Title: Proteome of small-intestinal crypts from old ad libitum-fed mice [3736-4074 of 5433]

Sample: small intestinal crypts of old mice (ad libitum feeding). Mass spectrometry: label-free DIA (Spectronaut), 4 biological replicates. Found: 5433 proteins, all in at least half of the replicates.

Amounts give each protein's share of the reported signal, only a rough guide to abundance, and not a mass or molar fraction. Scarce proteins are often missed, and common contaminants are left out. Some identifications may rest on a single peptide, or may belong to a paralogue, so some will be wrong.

Ocm (Oncomodulin): 20 ppm, found in 3 of 4; Polr1d (DNA-directed RNA polymerases I and III subunit RPAC2): 20 ppm; Med8 (Mediator of RNA polymerase II transcription subunit 8): 20 ppm; Ngef (Ephexin-1): 20 ppm; Prkaca (cAMP-dependent protein kinase catalytic subunit alpha): 20 ppm; Mlx (Max-like protein X): 20 ppm; Gnpat (Dihydroxyacetone phosphate acyltransferase): 20 ppm; Dnajb1 (DnaJ homolog subfamily B member 1): 20 ppm; Pola1 (DNA polymerase alpha catalytic subunit): 20 ppm; Ctc1 (CST complex subunit CTC1): 20 ppm; Lias (Lipoyl synthase, mitochondrial): 20 ppm; Acaca (Acetyl-CoA carboxylase 1): 20 ppm; Il18 (Interleukin-18): 20 ppm; Tsg101 (Tumor susceptibility gene 101 protein): 20 ppm; Pex11g (Peroxisomal membrane protein 11C): 20 ppm; Itga1 (Integrin alpha-1): 20 ppm; Btf3l4 (Transcription factor BTF3 homolog 4): 20 ppm; Armt1 (Damage-control phosphatase ARMT1): 20 ppm.
Slc36a1 (Proton-coupled amino acid transporter 1): 20 ppm; Atg4b (Cysteine protease ATG4B): 20 ppm; Utp11 (Probable U3 small nucleolar RNA-associated protein 11): 20 ppm; Nmnat3 (Nicotinamide/nicotinic acid mononucleotide adenylyltransferase 3): 20 ppm; Bin3 (Bridging integrator 3): 20 ppm; Arhgap18 (Rho GTPase-activating protein 18): 20 ppm; Chmp4c (Charged multivesicular body protein 4c): 20 ppm; Xrcc1 (DNA repair protein XRCC1): 20 ppm; Ubl5 (Ubiquitin-like protein 5): 20 ppm; Actbl2 (Beta-actin-like protein 2): 20 ppm; Parn (Poly(A)-specific ribonuclease PARN): 20 ppm; Nsun4 (5-cytosine rRNA methyltransferase NSUN4): 20 ppm; Ttll12 (Tubulin--tyrosine ligase-like protein 12): 20 ppm; Rbm5 (RNA-binding protein 5): 20 ppm; Srbd1 (S1 RNA-binding domain-containing protein 1): 20 ppm; Fam83e (Protein FAM83E): 20 ppm; Fundc1 (FUN14 domain-containing protein 1): 20 ppm; Rdh10 (Retinol dehydrogenase 10): 20 ppm.
Poglut1 (Protein O-glucosyltransferase 1): 20 ppm; Tomm20 (Mitochondrial import receptor subunit TOM20 homolog): 20 ppm; Slx9 (Ribosome biogenesis protein SLX9 homolog): 20 ppm; Pigt (GPI-anchor transamidase component PIGT): 19 ppm; Hspa13 (Heat shock 70 kDa protein 13): 19 ppm; Syvn1 (E3 ubiquitin-protein ligase synoviolin): 19 ppm; Lsm4 (U6 snRNA-associated Sm-like protein LSm4): 19 ppm; Kif1c (Kinesin-like protein KIF1C): 19 ppm; Stat3 (Signal transducer and activator of transcription 3): 19 ppm; Mcl1 (Induced myeloid leukemia cell differentiation protein Mcl-1 homolog): 19 ppm; Ccdc93 (Coiled-coil domain-containing protein 93): 19 ppm; Usp33 (Ubiquitin carboxyl-terminal hydrolase 33): 19 ppm; Ado (2-aminoethanethiol dioxygenase): 19 ppm; Vps4a (Vacuolar protein sorting-associated protein 4A): 19 ppm; Nabp2 (SOSS complex subunit B1): 19 ppm; Suz12 (Polycomb protein Suz12): 19 ppm; Scamp2 (Secretory carrier-associated membrane protein 2): 19 ppm; Dmap1 (DNA methyltransferase 1-associated protein 1): 19 ppm.
Cox19 (Cytochrome c oxidase assembly protein COX19): 19 ppm; Trir (Telomerase RNA component interacting RNase): 19 ppm; Bzw2 (eIF5-mimic protein 1): 19 ppm; Mrtfb (Myocardin-related transcription factor B): 19 ppm; Uqcc4 (Ubiquinol-cytochrome c reductase complex assembly factor 4): 19 ppm; Dtd1 (D-aminoacyl-tRNA deacylase 1): 19 ppm; Slc30a9 (Proton-coupled zinc antiporter SLC30A9, mitochondrial): 19 ppm; Ppp1r2 (Protein phosphatase inhibitor 2): 19 ppm; Surf6 (Surfeit locus protein 6): 19 ppm; Smyd3 (Histone-lysine N-methyltransferase SMYD3): 19 ppm; Mrfap1 (MORF4 family-associated protein 1): 19 ppm; Fcho2 (F-BAR domain only protein 2): 19 ppm; Abr (Active breakpoint cluster region-related protein): 19 ppm; Cox11 (Cytochrome c oxidase assembly protein COX11, mitochondrial): 19 ppm; P18528 (Ig heavy chain V region 6.96): 19 ppm; Trip12 (E3 ubiquitin-protein ligase TRIP12): 19 ppm; Hypk (Huntingtin-interacting protein K): 19 ppm; Sidt2 (SID1 transmembrane family member 2): 19 ppm.
Mettl9 (Protein-L-histidine N-pros-methyltransferase): 19 ppm; Insr (Insulin receptor): 19 ppm; Chlsn (Cholesin): 19 ppm; Q6PIU9 (Uncharacterized protein FLJ45252 homolog): 19 ppm; Cmtm6 (CKLF-like MARVEL transmembrane domain-containing protein 6): 19 ppm; Swi5 (DNA repair protein SWI5 homolog): 19 ppm; Zc3h4 (Zinc finger CCCH domain-containing protein 4): 19 ppm; Apip (Methylthioribulose-1-phosphate dehydratase): 19 ppm; Il10rb (Interleukin-10 receptor subunit beta): 19 ppm; Thumpd3 (tRNA (guanine(6)-N(2))-methyltransferase THUMP3): 19 ppm; Dennd10 (DENN domain-containing protein 10): 19 ppm; Vps53 (Vacuolar protein sorting-associated protein 53 homolog): 19 ppm; Aatf (Protein AATF): 19 ppm; Ints9 (Integrator complex subunit 9): 19 ppm; Cd177 (CD177 antigen): 19 ppm; Gramd4 (GRAM domain-containing protein 4): 19 ppm; Arhgap5 (Rho GTPase-activating protein 5): 19 ppm; Ggct (Gamma-glutamylcyclotransferase): 19 ppm.
Itch (E3 ubiquitin-protein ligase Itchy): 19 ppm; Angel2 (Protein angel homolog 2): 19 ppm; Antkmt (Adenine nucleotide translocase lysine N-methyltransferase): 19 ppm; Mthfd2 (Bifunctional methylenetetrahydrofolate dehydrogenase/cyclohydrolase, mitochondrial): 19 ppm; Thoc5 (THO complex subunit 5 homolog): 19 ppm; Glmp (Glycosylated lysosomal membrane protein): 19 ppm; Mep1a (Meprin A subunit alpha): 19 ppm; Commd3 (COMM domain-containing protein 3): 19 ppm; Stam2 (Signal transducing adapter molecule 2): 19 ppm; Vrk2 (Serine/threonine-protein kinase VRK2): 19 ppm; Smpd4 (Sphingomyelin phosphodiesterase 4): 19 ppm; Smpdl3a (Cyclic GMP-AMP phosphodiesterase SMPDL3A): 19 ppm; Fhit (Bis(5'-adenosyl)-triphosphatase): 19 ppm; Tpmt (Thiopurine S-methyltransferase): 19 ppm; Clcn2 (Chloride channel protein 2): 19 ppm; Rnase1 (Ribonuclease pancreatic): 19 ppm; Tmem192 (Transmembrane protein 192): 18 ppm; Nsun5 (28S rRNA (cytosine-C(5))-methyltransferase): 18 ppm.
Agtrap (Type-1 angiotensin II receptor-associated protein): 18 ppm; Sap30bp (SAP30-binding protein): 18 ppm; Rnf13 (E3 ubiquitin-protein ligase RNF13): 18 ppm; Ormdl1 (ORM1-like protein 1): 18 ppm; Ntan1 (Protein N-terminal asparagine amidohydrolase): 18 ppm; Rab8b (Ras-related protein Rab-8B): 18 ppm; Eif3m (Eukaryotic translation initiation factor 3 subunit M): 18 ppm; Gcnt3 (Beta-1,3-galactosyl-O-glycosyl-glycoprotein beta-1,6-N-acetylglucosaminyltransferase 3): 18 ppm; Znf830 (Zinc finger protein 830): 18 ppm; Rab22a (Ras-related protein Rab-22A): 18 ppm; Tmem87a (Transmembrane protein 87A): 18 ppm; Nin (Ninein): 18 ppm; Araf (Serine/threonine-protein kinase A-Raf): 18 ppm; Utp3 (Something about silencing protein 10): 18 ppm; Nae1 (NEDD8-activating enzyme E1 regulatory subunit): 18 ppm; Parl (Presenilin-associated rhomboid-like protein, mitochondrial): 18 ppm; Exosc1 (Exosome complex component CSL4): 18 ppm; Rusf1 (RUS family member 1): 18 ppm.
Aspscr1 (Tether containing UBX domain for GLUT4): 18 ppm; Dcaf8 (DDB1- and CUL4-associated factor 8): 18 ppm; Arhgef7 (Rho guanine nucleotide exchange factor 7): 18 ppm; Bcar1 (Breast cancer anti-estrogen resistance protein 1): 18 ppm; Nup37 (Nucleoporin Nup37): 18 ppm; H6pd (GDH/6PGL endoplasmic bifunctional protein): 18 ppm; Sh3glb2 (Endophilin-B2): 18 ppm; Ncor1 (Nuclear receptor corepressor 1): 18 ppm; Cubn (Cubilin): 18 ppm; Eif2ak2 (Interferon-induced, double-stranded RNA-activated protein kinase): 18 ppm; Gtf3c5 (General transcription factor 3C polypeptide 5): 18 ppm; Pclaf (PCNA-associated factor): 18 ppm; Pex39 (Peroxisomal biogenesis factor 39): 18 ppm; Chid1 (Chitinase domain-containing protein 1): 18 ppm; Bnc2 (Zinc finger protein basonuclin-2): 18 ppm; Tbl1x (F-box-like/WD repeat-containing protein TBL1X): 18 ppm; Dimt1 (Dimethyladenosine transferase): 18 ppm; Prkcb (Protein kinase C beta type): 18 ppm.
Emc3 (ER membrane protein complex subunit 3): 18 ppm; Prrc1 (Protein PRRC1): 18 ppm; Marcksl1 (MARCKS-related protein): 18 ppm; Sbno1 (Protein strawberry notch homolog 1): 18 ppm; Fam76b (Protein FAM76B): 18 ppm; Ube2z (Ubiquitin-conjugating enzyme E2 Z): 18 ppm; Chchd6 (MICOS complex subunit Mic25): 18 ppm; Rab3a (Ras-related protein Rab-3A): 18 ppm; Pard3 (Partitioning defective 3 homolog): 18 ppm; Ddx47 (Probable ATP-dependent RNA helicase DDX47): 18 ppm; Celsr2 (Cadherin EGF LAG seven-pass G-type receptor 2): 18 ppm; Kyat1 (Kynurenine--oxoglutarate transaminase 1): 18 ppm; Oga (Protein O-GlcNAcase): 18 ppm; Cyp27a1 (Sterol 26-hydroxylase, mitochondrial): 18 ppm; Mgme1 (Mitochondrial genome maintenance exonuclease 1): 18 ppm; Ass1 (Argininosuccinate synthase): 18 ppm; Sult1c2 (Sulfotransferase 1C2): 18 ppm; Ciapin1 (Anamorsin): 18 ppm.
Rce1 (CAAX prenyl protease 2): 18 ppm; Cdc16 (Cell division cycle protein 16 homolog): 18 ppm; Rsu1 (Ras suppressor protein 1): 18 ppm; Chmp6 (Charged multivesicular body protein 6): 18 ppm; Vps37c (Vacuolar protein sorting-associated protein 37C): 18 ppm; Atp6v1d (V-type proton ATPase subunit D): 18 ppm; Czib (CXXC motif containing zinc binding protein): 18 ppm; Dcaf11 (DDB1- and CUL4-associated factor 11): 18 ppm; Sccpdh (Saccharopine dehydrogenase-like oxidoreductase): 18 ppm; Prr15l (Proline-rich protein 15-like protein): 18 ppm; Dhcr24 (Delta(24)-sterol reductase): 18 ppm; Mphosph6 (M-phase phosphoprotein 6): 18 ppm; Ano9 (Anoctamin-9): 18 ppm; Usp19 (Ubiquitin carboxyl-terminal hydrolase 19): 18 ppm; Tspan15 (Tetraspanin-15): 18 ppm; Ccl25 (C-C motif chemokine 25): 18 ppm; Tsen34 (tRNA-splicing endonuclease subunit Sen34): 18 ppm; Dido1 (Death-inducer obliterator 1): 18 ppm.
Rbbp9 (Serine hydrolase RBBP9): 18 ppm; Lsm14a (Protein LSM14 homolog A): 18 ppm; Fdx2 (Ferredoxin-2, mitochondrial): 18 ppm; Cnot11 (CCR4-NOT transcription complex subunit 11): 17 ppm; Med1 (Mediator of RNA polymerase II transcription subunit 1): 17 ppm; Eif2b1 (Translation initiation factor eIF2B subunit alpha): 17 ppm; Eipr1 (EARP and GARP complex-interacting protein 1): 17 ppm; Rab4b (Ras-related protein Rab-4B): 17 ppm; Alkbh5 (RNA demethylase ALKBH5): 17 ppm; Frmd8 (FERM domain-containing protein 8): 17 ppm; Grtp1 (Growth hormone-regulated TBC protein 1): 17 ppm; Ankmy2 (Ankyrin repeat and MYND domain-containing protein 2): 17 ppm; Ppp4r2 (Serine/threonine-protein phosphatase 4 regulatory subunit 2): 17 ppm; Lancl1 (Glutathione S-transferase LANCL1): 17 ppm; Slc6a4 (Sodium-dependent serotonin transporter): 17 ppm; Rnf128 (E3 ubiquitin-protein ligase RNF128): 17 ppm; Bop1 (Ribosome biogenesis protein BOP1): 17 ppm; Tmem59 (Transmembrane protein 59): 17 ppm.
Cpe (Carboxypeptidase E): 17 ppm; Stard7 (StAR-related lipid transfer protein 7, mitochondrial): 17 ppm; Fzd5 (Frizzled-5): 17 ppm; Tmem106b (Transmembrane protein 106B): 17 ppm; Agpat4 (1-acyl-sn-glycerol-3-phosphate acyltransferase delta): 17 ppm; Nagk (N-acetyl-D-glucosamine kinase): 17 ppm; Trmt2a (tRNA (uracil-5-)-methyltransferase homolog A): 17 ppm; Trip13 (Pachytene checkpoint protein 2 homolog): 17 ppm, found in 2 of 4; Baz2a (Bromodomain adjacent to zinc finger domain protein 2A): 17 ppm; Flot1 (Flotillin-1): 17 ppm; Wdr82 (WD repeat-containing protein 82): 17 ppm; Hmgn2 (Non-histone chromosomal protein HMG-17): 17 ppm; Eed (Polycomb protein EED): 17 ppm; Serpina1e (Alpha-1-antitrypsin 1-5): 17 ppm; Hsd3b3 (3 beta-hydroxysteroid dehydrogenase/Delta 5-->4-isomerase type 3): 17 ppm; Map3k20 (Mitogen-activated protein kinase kinase kinase 20): 17 ppm; Snip1 (Smad nuclear-interacting protein 1): 17 ppm; Ugt1a6 (UDP-glucuronosyltransferase 1A6): 17 ppm.
Ksr1 (Kinase suppressor of Ras 1): 17 ppm; Cdca7 (Cell division cycle-associated protein 7): 17 ppm; Exoc8 (Exocyst complex component 8): 17 ppm; Ninl (Ninein-like protein): 17 ppm; Btd (Biotinidase): 17 ppm; Foxred1 (FAD-dependent oxidoreductase domain-containing protein 1): 17 ppm; Esrp2 (Epithelial splicing regulatory protein 2): 17 ppm; Ppp1r9b (Neurabin-2): 17 ppm; Ntpcr (Cancer-related nucleoside-triphosphatase homolog): 17 ppm; Eif4ebp1 (Eukaryotic translation initiation factor 4E-binding protein 1): 17 ppm, found in 3 of 4; Cnot9 (CCR4-NOT transcription complex subunit 9): 17 ppm; Pfkfb4 (6-phosphofructo-2-kinase/fructose-2,6-bisphosphatase 4): 17 ppm; Map1s (Microtubule-associated protein 1S): 17 ppm; Uba3 (NEDD8-activating enzyme E1 catalytic subunit): 17 ppm; Dab2ip (Disabled homolog 2-interacting protein): 17 ppm; Elp2 (Elongator complex protein 2): 17 ppm; Stk4 (Serine/threonine-protein kinase 4): 17 ppm; Itsn1 (Intersectin-1): 17 ppm.
Aurkb (Aurora kinase B): 17 ppm; Lgmn (Legumain): 17 ppm; Mapkapk3 (MAP kinase-activated protein kinase 3): 17 ppm; P01636 (Ig kappa chain V-V region MOPC 149): 17 ppm; Rreb1 (Ras-responsive element-binding protein 1): 17 ppm; Rnasel (2-5A-dependent ribonuclease): 17 ppm; Gins2 (DNA replication complex GINS protein PSF2): 17 ppm; Dffa (DNA fragmentation factor subunit alpha): 17 ppm; Cryzl2 (Quinone oxidoreductase-like protein 2): 17 ppm; Tubal3 (Tubulin alpha chain-like 3): 17 ppm; Rmnd1 (Required for meiotic nuclear division protein 1 homolog): 17 ppm; Rbks (Ribokinase): 17 ppm; Tep1 (Telomerase protein component 1): 17 ppm; Shkbp1 (SH3KBP1-binding protein 1): 17 ppm; Eif1a (Eukaryotic translation initiation factor 1A): 17 ppm; Msmo1 (Methylsterol monooxygenase 1): 17 ppm; Apobec3 (DNA dC->dU-editing enzyme APOBEC-3): 17 ppm; Wnk1 (Serine/threonine-protein kinase WNK1): 17 ppm.
Trappc6b (Trafficking protein particle complex subunit 6B): 17 ppm; Lrch1 (Leucine-rich repeat and calponin homology domain-containing protein 1): 17 ppm; Rab43 (Ras-related protein Rab-43): 17 ppm; Tbc1d4 (TBC1 domain family member 4): 17 ppm; Clp1 (Polyribonucleotide 5'-hydroxyl-kinase Clp1): 17 ppm; Dctn6 (Dynactin subunit 6): 17 ppm; Srek1 (Splicing regulatory glutamine/lysine-rich protein 1): 17 ppm; Golga4 (Golgin subfamily A member 4): 17 ppm; Tprg1l (Tumor protein p63-regulated gene 1-like protein): 17 ppm; Ngly1 (Peptide-N(4)-(N-acetyl-beta-glucosaminyl)asparagine amidase): 17 ppm; Fcf1 (rRNA-processing protein FCF1 homolog): 17 ppm; Mmab (Corrinoid adenosyltransferase MMAB): 17 ppm; Atf1 (Cyclic AMP-dependent transcription factor ATF-1): 17 ppm; Zdhhc3 (Palmitoyltransferase ZDHHC3): 17 ppm; Ppil2 (RING-type E3 ubiquitin-protein ligase PPIL2): 17 ppm; Kdm1b (Lysine-specific histone demethylase 1B): 17 ppm; Cnot10 (CCR4-NOT transcription complex subunit 10): 17 ppm; Ddx50 (ATP-dependent RNA helicase DDX50): 17 ppm.
Adck5 (Uncharacterized aarF domain-containing protein kinase 5): 17 ppm; Mbd3 (Methyl-CpG-binding domain protein 3): 17 ppm; Leo1 (RNA polymerase-associated protein LEO1): 17 ppm; Pik3c2a (Phosphatidylinositol 4-phosphate 3-kinase C2 domain-containing subunit alpha): 17 ppm; Lmtk2 (Serine/threonine-protein kinase LMTK2): 17 ppm; Ufd1 (Ubiquitin recognition factor in ER-associated degradation protein 1): 16 ppm; Sfxn2 (Sideroflexin-2): 16 ppm; Tmem51 (Transmembrane protein 51): 16 ppm; Bag3 (BAG family molecular chaperone regulator 3): 16 ppm; Eif2d (Eukaryotic translation initiation factor 2D): 16 ppm; Rufy1 (RUN and FYVE domain-containing protein 1): 16 ppm; Ptp4a2 (Protein tyrosine phosphatase type IVA 2): 16 ppm; Tns3 (Tensin-3): 16 ppm; Abhd13 (Protein ABHD13): 16 ppm; Flad1 (FAD synthase): 16 ppm; Fam114a2 (Protein FAM114A2): 16 ppm; Itfg1 (T-cell immunomodulatory protein): 16 ppm; Ang (Angiogenin): 16 ppm.
Uckl1 (Uridine-cytidine kinase-like 1): 16 ppm; Prc1 (Protein regulator of cytokinesis 1): 16 ppm; Gyg1 (Glycogenin-1): 16 ppm; Cdc123 (Translation initiation factor eIF2 assembly protein): 16 ppm; Coq8b (Atypical kinase COQ8B, mitochondrial): 16 ppm; Acsm3 (Acyl-coenzyme A synthetase ACSM3, mitochondrial): 16 ppm; Nipbl (Nipped-B-like protein): 16 ppm; Morf4l2 (Mortality factor 4-like protein 2): 16 ppm; Polr3d (DNA-directed RNA polymerase III subunit RPC4): 16 ppm; Sorl1 (Sortilin-related receptor): 16 ppm; Adprh (ADP-ribosylhydrolase ARH1): 16 ppm; Pik3r1 (Phosphatidylinositol 3-kinase regulatory subunit alpha): 16 ppm; Fam177a1 (Protein FAM177A1): 16 ppm; Szrd1 (SUZ RNA-binding domain-containing): 16 ppm; Cutc (Copper homeostasis protein cutC homolog): 16 ppm; Slc9a1 (Sodium/hydrogen exchanger 1): 16 ppm; Fam91a1 (Protein FAM91A1): 16 ppm; Cog8 (Conserved oligomeric Golgi complex subunit 8): 16 ppm.
Polr1b (DNA-directed RNA polymerase I subunit RPA2): 16 ppm; Ube2a (Ubiquitin-conjugating enzyme E2 A): 16 ppm; Efr3a (Protein EFR3 homolog A): 16 ppm; Yipf6 (Protein YIPF6): 16 ppm; Spout1 (28S rRNA (uridine-N(3))-methyltransferase): 16 ppm; Tiprl (TIP41-like protein): 16 ppm; Hexim1 (Protein HEXIM1): 16 ppm; Naa11 (N-alpha-acetyltransferase 11): 16 ppm; Rep15 (Rab15 effector protein): 16 ppm; Bcap29 (B-cell receptor-associated protein 29): 16 ppm; Oasl2 (2'-5'-oligoadenylate synthase-like protein 2): 16 ppm; Tacc2 (Transforming acidic coiled-coil-containing protein 2): 16 ppm; Clptm1l (Lipid scramblase CLPTM1L): 16 ppm; Gtf2h2 (General transcription factor IIH subunit 2): 16 ppm; Ebag9 (Receptor-binding cancer antigen expressed on SiSo cells): 16 ppm, found in 3 of 4; Galnt5 (Polypeptide N-acetylgalactosaminyltransferase 5): 16 ppm; Znf622 (Cytoplasmic 60S subunit biogenesis factor ZNF622): 16 ppm; Adcy9 (Adenylate cyclase type 9): 16 ppm.
Sdcbp2 (Syntenin-2): 16 ppm; Vps26b (Vacuolar protein sorting-associated protein 26B): 16 ppm; St3gal6 (Type 2 lactosamine alpha-2,3-sialyltransferase): 16 ppm; Hdac3 (Histone deacetylase 3): 16 ppm; Rybp (RING1 and YY1-binding protein): 16 ppm; Fam234b (Protein FAM234B): 16 ppm; Ccdc158 (Coiled-coil domain-containing protein 158): 16 ppm; Mtg1 (Mitochondrial ribosome-associated GTPase 1): 16 ppm; Iws1 (Protein IWS1 homolog): 16 ppm; Gtf2e2 (General transcription factor IIE subunit 2): 16 ppm; Kif4 (Chromosome-associated kinesin KIF4): 16 ppm; Alas1 (5-aminolevulinate synthase, non-specific, mitochondrial): 16 ppm; Ifit1 (Antiviral innate immune response effector IFIT1): 16 ppm; Tor1a (Torsin-1A): 16 ppm; Acot2 (Acyl-coenzyme A thioesterase 2, mitochondrial): 16 ppm.